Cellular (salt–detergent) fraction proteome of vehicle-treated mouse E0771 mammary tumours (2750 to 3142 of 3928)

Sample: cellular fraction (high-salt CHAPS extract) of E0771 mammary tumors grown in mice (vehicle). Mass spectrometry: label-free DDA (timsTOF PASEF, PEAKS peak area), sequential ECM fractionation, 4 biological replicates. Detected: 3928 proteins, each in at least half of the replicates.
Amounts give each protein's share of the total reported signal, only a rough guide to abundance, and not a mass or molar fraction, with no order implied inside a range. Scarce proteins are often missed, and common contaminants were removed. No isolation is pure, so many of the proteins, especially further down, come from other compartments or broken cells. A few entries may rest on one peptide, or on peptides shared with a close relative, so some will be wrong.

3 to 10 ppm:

| symbol | protein name |
| --- | --- |
| Abcb10 | ATP-binding cassette sub-family B member 10, mitochondrial |
| Abcd1 | ATP-binding cassette sub-family D member 1 |
| Abhd11 | sn-1-specific diacylglycerol lipase ABHD11 |
| Acap2 | Arf-GAP with coiled-coil, ANK repeat and PH domain-containing protein 2 |
| Acot8 | Acyl-coenzyme A thioesterase 8 |
| Acp3 | Prostatic acid phosphatase |
| Acss2 | Acetyl-coenzyme A synthetase, cytoplasmic |
| Actr10 | Actin-related protein 10 |
| Acy1 | Aminoacylase-1 |
| Acy3 | N-acyl-aromatic-L-amino acid amidohydrolase (carboxylate-forming) |
| Adnp | Activity-dependent neuroprotector homeobox protein |
| Agap3 | Arf-GAP with GTPase, ANK repeat and PH domain-containing protein 3 |
| Ahcyl1 | S-adenosylhomocysteine hydrolase-like protein 1 |
| Aim2 | Interferon-inducible protein AIM2 |
| Ak4 | Adenylate kinase 4, mitochondrial |
| Alg11 | GDP-Man:Man(3)GlcNAc(2)-PP-Dol alpha-1,2-mannosyltransferase |
| Amdhd2 | N-acetylglucosamine-6-phosphate deacetylase |
| Anapc1 | Anaphase-promoting complex subunit 1 |
| Anapc5 | Anaphase-promoting complex subunit 5 |
| Anapc7 | Anaphase-promoting complex subunit 7 |
| Aoc3 | Amine oxidase [copper-containing] 3 |
| Apoe | Apolipoprotein E |
| Arfgef1 | Brefeldin A-inhibited guanine nucleotide-exchange protein 1 |
| Arhgap5 | Rho GTPase-activating protein 5 |
| Arid1a | AT-rich interactive domain-containing protein 1A |
| Arpc1a | Actin-related protein 2/3 complex subunit 1A |
| Arrb2 | Beta-arrestin-2 |
| Asap2 | Arf-GAP with SH3 domain, ANK repeat and PH domain-containing protein 2 |
| Asb6 | Ankyrin repeat and SOCS box protein 6 |
| Ascc3 | Activating signal cointegrator 1 complex subunit 3 |
| Atp6ap1 | V-type proton ATPase subunit S1 |
| Atp6v1d | V-type proton ATPase subunit D |
| Atxn7l3b | Ataxin-7-like protein 3B |
| Aurkb | Aurora kinase B |
| Axl | Tyrosine-protein kinase receptor UFO |
| B4galt1 | Beta-1,4-galactosyltransferase 1 |
| Babam1 | BRISC and BRCA1-A complex member 1 |
| Bag3 | BAG family molecular chaperone regulator 3 |
| Bckdha | 2-oxoisovalerate dehydrogenase subunit alpha, mitochondrial |
| Bcl2 | Apoptosis regulator Bcl-2 |
| Bnip1 | Vesicle transport protein SEC20 |
| Bola2 | BolA-like protein 2 |
| Btf3l4 | Transcription factor BTF3 homolog 4 |
| Camk2g | Calcium/calmodulin-dependent protein kinase type II subunit gamma |
| Casp8 | Caspase-8 |
| Cc2d1b | Coiled-coil and C2 domain-containing protein 1B |
| Ccnd1 | G1/S-specific cyclin-D1 |
| Cd180 | CD180 antigen |
| Cdc23 | Cell division cycle protein 23 homolog |
| Cdc73 | Parafibromin |
| Cdk7 | Cyclin-dependent kinase 7 |
| Cemip2 | Cell surface hyaluronidase |
| Chaf1a | Chromatin assembly factor 1 subunit A |
| Chchd6 | MICOS complex subunit Mic25 |
| Chmp6 | Charged multivesicular body protein 6 |
| Ciapin1 | Anamorsin |
| Cisd2 | CDGSH iron-sulfur domain-containing protein 2 |
| Clpx | ATP-dependent clpX-like chaperone, mitochondrial |
| Cmtm7 | CKLF-like MARVEL transmembrane domain-containing protein 7 |
| Cnep1r1 | Nuclear envelope phosphatase-regulatory subunit 1 |
| Cnpy3 | Protein canopy homolog 3 |
| Cog4 | Conserved oligomeric Golgi complex subunit 4 |
| Col14a1 | Collagen alpha-1(XIV) chain |
| Commd3 | COMM domain-containing protein 3 |
| Commd7 | COMM domain-containing protein 7 |
| Copz2 | Coatomer subunit zeta-2 |
| Cpt1a | Carnitine O-palmitoyltransferase 1, liver isoform |
| Crlf3 | Cytokine receptor-like factor 3 |
| Cryzl2 | Quinone oxidoreductase-like protein 2 |
| Ctnnb1 | Catenin beta-1 |
| Ctsg | Cathepsin G |
| Ctu2 | Cytoplasmic tRNA 2-thiolation protein 2 |
| Cul4a | Cullin-4A |
| Cwf19l1 | CWF19-like protein 1 |
| Cyth4 | Cytohesin-4 |
| Dag1 | Dystroglycan 1 |
| Dbr1 | Lariat debranching enzyme |
| Dctn5 | Dynactin subunit 5 |
| Dctn6 | Dynactin subunit 6 |
| Ddrgk1 | DDRGK domain-containing protein 1 |
| Ddx41 | Probable ATP-dependent RNA helicase DDX41 |
| Ddx49 | Probable ATP-dependent RNA helicase DDX49 |
| Ddx51 | ATP-dependent RNA helicase DDX51 |
| Deptor | DEP domain-containing mTOR-interacting protein |
| Dlg1 | Disks large homolog 1 |
| Dnaja3 | DnaJ homolog subfamily A member 3, mitochondrial |
| Dnajc3 | DnaJ homolog subfamily C member 3 |
| Dnajc5 | DnaJ homolog subfamily C member 5 |
| Dpf2 | Zinc finger protein ubi-d4 |
| Eapp | E2F-associated phosphoprotein |
| Echdc3 | Enoyl-CoA hydratase domain-containing protein 3, mitochondrial |
| Eif2d | Eukaryotic translation initiation factor 2D |
| Eif4e3 | Eukaryotic translation initiation factor 4E type 3 |
| Entpd1 | Ectonucleoside triphosphate diphosphohydrolase 1 |
| Entpd2 | Ectonucleoside triphosphate diphosphohydrolase 2 |
| Epdr1 | Mammalian ependymin-related protein 1 |
| Erbin | Erbin |
| Erlec1 | Endoplasmic reticulum lectin 1 |
| Esf1 | ESF1 homolog |
| Etnk1 | Ethanolamine kinase 1 |
| Exoc5 | Exocyst complex component 5 |
| Exoc7 | Exocyst complex component 7 |
| Exosc6 | Exosome complex component MTR3 |
| Fam114a1 | Protein Noxp20 |
| Fam162a | Protein FAM162A |
| Far1 | Fatty acyl-CoA reductase 1 |
| Fastkd2 | FAST kinase domain-containing protein 2, mitochondrial |
| Fbp2 | Fructose-1,6-bisphosphatase isozyme 2 |
| Fbxo3 | F-box only protein 3 |
| Fbxo7 | F-box only protein 7 |
| Fcgr2 | Low affinity immunoglobulin gamma Fc region receptor II |
| Fdx1 | Adrenodoxin, mitochondrial |
| Fhip2a | FHF complex subunit HOOK interacting protein 2A |
| Fkbp15 | FK506-binding protein 15 |
| Flvcr1 | Choline/ethanolamine transporter FLVCR1 |
| Fmnl2 | Formin-like protein 2 |
| Fmr1 | Fragile X messenger ribonucleoprotein 1 |
| Fn3krp | Ketosamine-3-kinase |
| Foxk1 | Forkhead box protein K1 |
| Frmd8 | FERM domain-containing protein 8 |
| Fundc2 | FUN14 domain-containing protein 2 |
| Galnt2 | Polypeptide N-acetylgalactosaminyltransferase 2 |
| Gatad2a | Transcriptional repressor p66 alpha |
| Gba1 | Lysosomal acid glucosylceramidase |
| Gcdh | Glutaryl-CoA dehydrogenase, mitochondrial |
| Gla | Alpha-galactosidase A |
| Gnao1 | Guanine nucleotide-binding protein G(o) subunit alpha |
| Gns | N-acetylglucosamine-6-sulfatase |
| Golga2 | Golgin subfamily A member 2 |
| Grcc10 | Protein C10 |
| Grk2 | Beta-adrenergic receptor kinase 1 |
| Grsf1 | G-rich sequence factor 1 |
| Guf1 | Translation factor Guf1, mitochondrial |
| Hbs1l | HBS1-like protein |
| Hccs | Holocytochrome c-type synthase |
| Hck | Tyrosine-protein kinase HCK |
| Hdac6 | Protein deacetylase HDAC6 |
| Hectd3 | E3 ubiquitin-protein ligase HECTD3 |
| Hmgn5 | High mobility group nucleosome-binding domain-containing protein 5 |
| Hs2st1 | Heparan sulfate 2-O-sulfotransferase 1 |
| Hsd17b8 | (3R)-3-hydroxyacyl-CoA dehydrogenase |
| Hspa13 | Heat shock 70 kDa protein 13 |
| Hycc1 | Hyccin |
| Ice2 | Little elongation complex subunit 2 |
| Ier3ip1 | Immediate early response 3-interacting protein 1 |
| Ifitm2 | Interferon-induced transmembrane protein 2 |
| Ifrd1 | Interferon-related developmental regulator 1 |
| Ik | Protein Red |
| Ilkap | Integrin-linked kinase-associated serine/threonine phosphatase 2C |
| Imp4 | U3 small nucleolar ribonucleoprotein protein IMP4 |
| Inppl1 | Phosphatidylinositol 3,4,5-trisphosphate 5-phosphatase 2 |
| Ints1 | Integrator complex subunit 1 |
| Ints11 | Integrator complex subunit 11 |
| Ints2 | Integrator complex subunit 2 |
| Ints7 | Integrator complex subunit 7 |
| Irf2bp2 | Interferon regulatory factor 2-binding protein 2 |
| Isg20l2 | Interferon-stimulated 20 kDa exonuclease-like 2 |
| Itga2 | Integrin alpha-2 |
| Itpr1 | Inositol 1,4,5-trisphosphate-gated calcium channel ITPR1 |
| Itpr2 | Inositol 1,4,5-trisphosphate-gated calcium channel ITPR2 |
| Itsn2 | Intersectin-2 |
| Jmjd6 | Bifunctional arginine demethylase and lysyl-hydroxylase JMJD6 |
| Jpt2 | Jupiter microtubule associated homolog 2 |
| Kdsr | 3-ketodihydrosphingosine reductase |
| Kiaa2013 | Uncharacterized protein KIAA2013 |
| Kif3a | Kinesin-like protein KIF3A |
| Klhdc4 | Kelch domain-containing protein 4 |
| Krtcap2 | Dolichyl-diphosphooligosaccharide--protein glycosyltransferase subunit KCP2 |
| Lamtor4 | Ragulator complex protein LAMTOR4 |
| Larp4 | La-related protein 4 |
| Lig3 | DNA ligase 3 |
| Lmbrd1 | Lysosomal cobalamin transport escort protein LMBD1 |
| Lpin3 | Phosphatidate phosphatase LPIN3 |
| Lrrc41 | Leucine-rich repeat-containing protein 41 |
| Lsm6 | U6 snRNA-associated Sm-like protein LSm6 |
| Lsp1 | Lymphocyte-specific protein 1 |
| Ltv1 | Protein LTV1 homolog |
| Ly75 | Lymphocyte antigen 75 |
| Macf1 | Microtubule-actin cross-linking factor 1, isoforms 1/2/3/4 |
| Map2k2 | Dual specificity mitogen-activated protein kinase kinase 2 |
| Marchf5 | E3 ubiquitin-protein ligase MARCHF5 |
| Mars2 | Methionine--tRNA ligase, mitochondrial |
| Mbd3 | Methyl-CpG-binding domain protein 3 |
| Mbnl2 | Muscleblind-like protein 2 |
| Meak7 | MTOR-associated protein MEAK7 |
| Med1 | Mediator of RNA polymerase II transcription subunit 1 |
| Mepce | 7SK snRNA methylphosphate capping enzyme |
| Mfge8 | Lactadherin |
| Micall2 | MICAL-like protein 2 |
| Mlst8 | Target of rapamycin complex subunit LST8 |
| Mospd2 | Motile sperm domain-containing protein 2 |
| Mpc2 | Mitochondrial pyruvate carrier 2 |
| Mphosph10 | U3 small nucleolar ribonucleoprotein protein MPP10 |
| Mphosph8 | M-phase phosphoprotein 8 |
| Mpz | Myelin protein P0 |
| Mrpl14 | Large ribosomal subunit protein uL14m |
| Mrpl15 | Large ribosomal subunit protein uL15m |
| Mrpl16 | Large ribosomal subunit protein uL16m |
| Mrpl2 | Large ribosomal subunit protein uL2m |
| Mrpl22 | Large ribosomal subunit protein uL22m |
| Mrpl27 | Large ribosomal subunit protein bL27m |
| Mrpl38 | Large ribosomal subunit protein mL38 |
| Mrpl4 | Large ribosomal subunit protein uL4m |
| Mrpl51 | Large ribosomal subunit protein mL51 |
| Mrpl55 | Large ribosomal subunit protein mL55 |
| Mrps18a | Large ribosomal subunit protein mL66 |
| Mrps26 | Small ribosomal subunit protein mS26 |
| Mrps5 | Small ribosomal subunit protein uS5m |
| Msmo1 | Methylsterol monooxygenase 1 |
| Msra | Mitochondrial peptide methionine sulfoxide reductase |
| Mtpap | Poly(A) RNA polymerase, mitochondrial |
| Naaa | N-acylethanolamine-hydrolyzing acid amidase |
| Ncf1 | Neutrophil cytosol factor 1 |
| Ndufa8 | NADH dehydrogenase [ubiquinone] 1 alpha subcomplex subunit 8 |
| Ndufb8 | NADH dehydrogenase [ubiquinone] 1 beta subcomplex subunit 8, mitochondrial |
| Ndufs6 | NADH dehydrogenase [ubiquinone] iron-sulfur protein 6, mitochondrial |
| Nelfe | Negative elongation factor E |
| Ngdn | Neuroguidin |
| Ngef | Ephexin-1 |
| Nhlrc2 | NHL repeat-containing protein 2 |
| Nipbl | Nipped-B-like protein |
| Nol7 | U3 small nucleolar RNA-associated protein NOL7 |
| Notch2 | Neurogenic locus notch homolog protein 2 |
| Npl | N-acetylneuraminate lyase |
| Nptn | Neuroplastin |
| Nqo1 | NAD(P)H dehydrogenase [quinone] 1 |
| Nr3c1 | Glucocorticoid receptor |
| Nsun5 | 28S rRNA (cytosine-C(5))-methyltransferase |
| Nubpl | Iron-sulfur cluster transfer protein NUBPL |
| Nudt3 | Diphosphoinositol polyphosphate phosphohydrolase 1 |
| Nufip2 | FMR1-interacting protein NUFIP2 |
| Nup35 | Nucleoporin NUP35 |
| Nup43 | Nucleoporin Nup43 |
| Nup58 | Nucleoporin p58/p45 |
| Ormdl3 | ORM1-like protein 3 |
| Osbpl11 | Oxysterol-binding protein-related protein 11 |
| Osbpl2 | Oxysterol-binding protein-related protein 2 |
| P2rx4 | P2X purinoceptor 4 |
| Pacs1 | Phosphofurin acidic cluster sorting protein 1 |
| Pak1 | Serine/threonine-protein kinase PAK 1 |
| Pak1ip1 | p21-activated protein kinase-interacting protein 1 |
| Pakap | PALM2-AKAP2 fusion protein |
| Parp4 | Protein mono-ADP-ribosyltransferase PARP4 |
| Pc | Pyruvate carboxylase, mitochondrial |
| Pcnp | PEST proteolytic signal-containing nuclear protein |
| Pdcd10 | Programmed cell death protein 10 |
| Pdcd4 | Programmed cell death protein 4 |
| Pdcd5 | Programmed cell death protein 5 |
| Pdxp | Chronophin |
| Pex19 | Peroxisomal biogenesis factor 19 |
| Pex5 | Peroxisomal targeting signal 1 receptor |
| Phldb1 | Pleckstrin homology-like domain family B member 1 |
| Pigk | GPI-anchor transamidase |
| Pkn1 | Serine/threonine-protein kinase N1 |
| Pla2g4a | Cytosolic phospholipase A2 |
| Plaur | Urokinase plasminogen activator surface receptor |
| Plekhf1 | Pleckstrin homology domain-containing family F member 1 |
| Plgrkt | Plasminogen receptor (KT) |
| Pola2 | DNA polymerase alpha subunit B |
| Poldip3 | Polymerase delta-interacting protein 3 |
| Polr1d | DNA-directed RNA polymerases I and III subunit RPAC2 |
| Polr1h | DNA-directed RNA polymerase I subunit RPA12 |
| Pon2 | Serum paraoxonase/arylesterase 2 |
| Ppa2 | Inorganic pyrophosphatase 2, mitochondrial |
| Ppif | Peptidyl-prolyl cis-trans isomerase F, mitochondrial |
| Ppox | Protoporphyrinogen oxidase |
| Ppp1r12a | Protein phosphatase 1 regulatory subunit 12A |
| Ppp1r9b | Neurabin-2 |
| Ppp3ca | Protein phosphatase 3 catalytic subunit alpha |
| Ppp3r1 | Calcineurin subunit B type 1 |
| Ppp4r1 | Serine/threonine-protein phosphatase 4 regulatory subunit 1 |
| Prkab1 | 5'-AMP-activated protein kinase subunit beta-1 |
| Prmt7 | Protein arginine N-methyltransferase 7 |
| Prpf38b | Pre-mRNA-splicing factor 38B |
| Psmf1 | Proteasome inhibitor PI31 subunit |
| Psmg2 | Proteasome assembly chaperone 2 |
| Pter | N-acetyltaurine hydrolase |
| Ptgfrn | Prostaglandin F2 receptor negative regulator |
| Ptk7 | Inactive tyrosine-protein kinase 7 |
| Pycard | Apoptosis-associated speck-like protein containing a CARD |
| Pygl | Glycogen phosphorylase, liver form |
| Rabep2 | Rab GTPase-binding effector protein 2 |
| Rad23a | UV excision repair protein RAD23 homolog A |
| Ralgapa1 | Ral GTPase-activating protein subunit alpha-1 |
| Ralgapb | Ral GTPase-activating protein subunit beta |
| Ranbp10 | Ran-binding protein 10 |
| Ranbp9 | Ran-binding protein 9 |
| Rap2c | Ras-related protein Rap-2c |
| Rbm10 | RNA-binding protein 10 |
| Rbm38 | RNA-binding protein 38 |
| Rbms1 | RNA-binding motif, single-stranded-interacting protein 1 |
| Rbms2 | RNA-binding motif, single-stranded-interacting protein 2 |
| Rexo4 | RNA exonuclease 4 |
| Rhob | Rho-related GTP-binding protein RhoB |
| Rhot1 | Mitochondrial Rho GTPase 1 |
| Rhox5 | Homeobox protein Rhox5 |
| Rnf40 | E3 ubiquitin-protein ligase BRE1B |
| Rngtt | mRNA-capping enzyme |
| Rrp1 | Ribosomal RNA processing protein 1 homolog A |
| Sbf1 | Myotubularin-related protein 5 |
| Sbno1 | Protein strawberry notch homolog 1 |
| Scfd2 | Sec1 family domain-containing protein 2 |
| Sco1 | Protein SCO1 homolog, mitochondrial |
| Sco2 | Protein SCO2 homolog, mitochondrial |
| Sec16a | Protein transport protein Sec16A |
| Seh1l | Nucleoporin SEH1 |
| Selenom | Selenoprotein M |
| Septin6 | Septin-6 |
| Sfxn2 | Sideroflexin-2 |
| Sgpp1 | Sphingosine-1-phosphate phosphatase 1 |
| Sh3kbp1 | SH3 domain-containing kinase-binding protein 1 |
| Shc1 | SHC-transforming protein 1 |
| Sipa1 | Signal-induced proliferation-associated protein 1 |
| Sirt5 | NAD-dependent protein deacylase sirtuin-5, mitochondrial |
| Slc25a17 | Peroxisomal membrane protein PMP34 |
| Slc2a3 | Solute carrier family 2, facilitated glucose transporter member 3 |
| Smarcad1 | SWI/SNF-related matrix-associated actin-dependent regulator of chromatin subfamily A containing DEAD/H box 1 |
| Smarcc2 | SWI/SNF complex subunit SMARCC2 |
| Smarce1 | SWI/SNF-related matrix-associated actin-dependent regulator of chromatin subfamily E member 1 |
| Smg1 | Serine/threonine-protein kinase SMG1 |
| Smpd2 | Sphingomyelin phosphodiesterase 2 |
| Snap29 | Synaptosomal-associated protein 29 |
| Snx24 | Sorting nexin-24 |
| Sparc | SPARC |
| Spg21 | Maspardin |
| Sra1 | Steroid receptor RNA activator 1 |
| Srsf9 | Serine/arginine-rich splicing factor 9 |
| Ssu72 | RNA polymerase II subunit A C-terminal domain phosphatase SSU72 |
| Stambp | STAM-binding protein |
| Steap2 | Metalloreductase STEAP2 |
| Stk4 | Serine/threonine-protein kinase 4 |
| Stt3b | Dolichyl-diphosphooligosaccharide--protein glycosyltransferase subunit STT3B |
| Stx4 | Syntaxin-4 |
| Sumo2 | Small ubiquitin-related modifier 2 |
| Syk | Tyrosine-protein kinase SYK |
| Taf6l | TAF6-like RNA polymerase II p300/CBP-associated factor-associated factor 65 kDa subunit 6L |
| Tax1bp1 | Tax1-binding protein 1 homolog |
| Tbl1x | F-box-like/WD repeat-containing protein TBL1X |
| Tex10 | Testis-expressed protein 10 |
| Tex264 | Testis-expressed protein 264 homolog |
| Tfip11 | Tuftelin-interacting protein 11 |
| Timm17a | Mitochondrial import inner membrane translocase subunit Tim17-A |
| Timm9 | Mitochondrial import inner membrane translocase subunit Tim9 |
| Tmem11 | Transmembrane protein 11, mitochondrial |
| Tmtc3 | Protein O-mannosyl-transferase TMTC3 |
| Tns2 | Tensin-2 |
| Tor1aip2 | Torsin-1A-interacting protein 2 |
| Tp53bp1 | TP53-binding protein 1 |
| Tpd52 | Tumor protein D52 |
| Trafd1 | TRAF-type zinc finger domain-containing protein 1 |
| Trim56 | E3 ubiquitin-protein ligase TRIM56 |
| Trim65 | E3 ubiquitin-protein ligase TRIM65 |
| Trmt10c | tRNA methyltransferase 10 homolog C |
| Trmt1l | tRNA (guanine(27)-N(2))-dimethyltransferase |
| Trpv2 | Transient receptor potential cation channel subfamily V member 2 |
| Trrap | Transformation/transcription domain-associated protein |
| Ttc1 | Tetratricopeptide repeat protein 1 |
| Ttc27 | Tetratricopeptide repeat protein 27 |
| Ttc39b | Tetratricopeptide repeat protein 39B |
| Ttr | Transthyretin |
| Tubb2a | Tubulin beta-2A chain |
| Tut1 | Speckle targeted PIP5K1A-regulated poly(A) polymerase |
| Tut7 | Terminal uridylyltransferase 7 |
| Uap1 | UDP-N-acetylhexosamine pyrophosphorylase |
| Ube2c | Ubiquitin-conjugating enzyme E2 C |
| Ube2d3 | Ubiquitin-conjugating enzyme E2 D3 |
| Ube2e1 | Ubiquitin-conjugating enzyme E2 E1 |
| Ube2h | Ubiquitin-conjugating enzyme E2 H |
| Ube2q1 | Ubiquitin-conjugating enzyme E2 Q1 |
| Ubl7 | Ubiquitin-like protein 7 |
| Ubqln1 | Ubiquilin-1 |
| Ufc1 | Ubiquitin-fold modifier-conjugating enzyme 1 |
| Ufm1 | Ubiquitin-fold modifier 1 |
| Unc93b1 | Protein unc-93 homolog B1 |
| Uprt | Uracil phosphoribosyltransferase homolog |
| Uqcc2 | Ubiquinol-cytochrome c reductase complex assembly factor 2 |
| Uqcrq | Cytochrome b-c1 complex subunit 8 |
| Utp11 | Probable U3 small nucleolar RNA-associated protein 11 |
| Utp3 | Something about silencing protein 10 |
| Vps13c | Intermembrane lipid transfer protein VPS13C |
| Wbp11 | WW domain-binding protein 11 |
| Wbp2 | WW domain-binding protein 2 |
| Wdfy1 | WD repeat and FYVE domain-containing protein 1 |
| Wdr48 | WD repeat-containing protein 48 |
| Wdr91 | WD repeat-containing protein 91 |
| Xab2 | Pre-mRNA-splicing factor SYF1 |
| Xpo6 | Exportin-6 |
| Xrcc1 | DNA repair protein XRCC1 |
| Yipf5 | Protein YIPF5 |
| Zcchc8 | Zinc finger CCHC domain-containing protein 8 |
| Zfp36l2 | mRNA decay activator protein ZFP36L2 |
| Zpr1 | Zinc finger protein ZPR1 |
| Zwint | Outer kinetochore KNL1 complex subunit ZWINT |